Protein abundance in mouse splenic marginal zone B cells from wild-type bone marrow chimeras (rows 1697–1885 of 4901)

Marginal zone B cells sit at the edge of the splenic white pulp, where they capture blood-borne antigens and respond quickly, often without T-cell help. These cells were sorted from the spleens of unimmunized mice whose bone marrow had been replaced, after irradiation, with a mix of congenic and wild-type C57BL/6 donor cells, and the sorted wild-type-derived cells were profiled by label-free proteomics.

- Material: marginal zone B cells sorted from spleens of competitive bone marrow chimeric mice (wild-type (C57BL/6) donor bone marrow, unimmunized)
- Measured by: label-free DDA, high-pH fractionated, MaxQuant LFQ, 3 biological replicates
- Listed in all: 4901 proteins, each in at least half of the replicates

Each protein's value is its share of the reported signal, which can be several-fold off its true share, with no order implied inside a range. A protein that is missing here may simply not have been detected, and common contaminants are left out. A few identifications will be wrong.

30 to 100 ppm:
- Aar2
- Aars1
- Abcb7
- Abcd3
- Abcf1
- Abcf2
- Abi1
- Ablim1
- Acot9
- Acsl5
- Ado
- Agfg1
- Anapc5
- Ankrd13a
- Ap1g2
- Ap1s3
- Ap2m1
- Aqr
- Arih1
- Arl1
- Armt1
- Arpc1a
- Atl3
- Bacc1
- Bola2
- Bpnt1
- Brcc3
- Capn2
- Casp3
- Cast
- Ccdc47
- Ccz1
- Cd40
- Cd82
- Cdc40
- Cdk9
- Cdkn2aip
- Cfap20
- Ciapin1
- Cntrl
- Cops5
- Cpsf7
- Cpt1a
- Cstf1
- Ctps2
- Ctr9
- Ctsb
- Ctsh
- Cwc15
- Cwf19l1
- Cyria
- Dctn1
- Ddx3y
- Diablo
- Diaph1
- Dnaja3
- Drg1
- Dstn
- Dync1li1
- Eed
- Elac2
- Epb41l2
- Epsti1
- Erlin2
- Fkbp5
- Fkbp8
- Ftsj3
- Gbp2
- Gimap8
- Gmip
- Gmppb
- Gnl3
- Gorasp2
- Gps1
- Guk1
- Hdac2
- Hdhd2
- Hdlbp
- Heatr1
- Iah1
- Ide
- Ifi35
- Irf3
- Isg20l2
- Itpr2
- Itprip
- Kcnab2
- Klhl6
- Lamp2
- Lck
- Malt1
- Map2k6
- Mccc2
- Mcm5
- Mcm6
- Mcm7
- Mecr
- Mob4
- Mpc2
- Mrrf
- Mtx1
- Naa50
- Nat10
- Ncbp2
- Ndufa11
- Ndufa7
- Nedd8
- Nek7
- Nek9
- Nfatc1
- Nif3l1
- Nop16
- Npc2
- Nrdc
- Nub1
- Nucb2
- Nup155
- Nup50
- Nup54
- Nup58
- Nxf1
- Oard1
- Opa3
- Papss1
- Pdcd11
- Pdlim2
- Pfkp
- Pik3r4
- Pkn1
- Ppif
- Ppp2r5a
- Ppp3cb
- Ppp6r1
- Prkcd
- Psmd10
- Pxn
- Pycr2
- Pycr3
- Pym1
- Rab5b
- Rbm27
- Rbm42
- Rbx1
- Rdh12
- Rgs10
- Riox2
- Rp2
- Rpl7l1
- Rps6ka1
- Rsf1
- Samm50
- Sar1b
- Scaf11
- Scaf8
- Sdhc
- Sdr39u1
- Sec62
- Seh1l
- Sf3a2
- Sgta
- Sh3glb1
- Snx27
- Snx9
- Srprb
- Stat6
- Stk17b
- Stmn1
- Supt4h1b/Supt4h1a
- Szrd1
- Tbc1d5
- Tbcel
- Terf2
- Themis2
- Tram1
- Trim34a
- Trmt2a
- Tubg1/Tubg2
- Uba6
- Ube2v2
- Ufl1
- Ugp2
- Utp11
- Utp18
- Utp23
- Ykt6
- Zc3h11a
- Zc3hav1
- Zfr
- Znf593